**Drosophila melanogaster pbl (FI23202p1)**

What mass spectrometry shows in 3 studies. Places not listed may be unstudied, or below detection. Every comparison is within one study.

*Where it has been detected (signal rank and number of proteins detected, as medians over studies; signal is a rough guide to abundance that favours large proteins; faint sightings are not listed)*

S2R+ cells; #2800 of 4200 (1 study)

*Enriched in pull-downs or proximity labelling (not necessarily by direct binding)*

NTAP-Ph pull-down vs mock pull-down [anti-protein A pull-downs from cryo-milled Drosophila melanogaster embryos]: quantified only in NTAP-Ph (n=3)
dSTING-MiniTurbo pull-down vs EGFP control [streptavidin pull-downs of biotinylated proteins from Drosophila S2 cells]: 2.5x (n=6)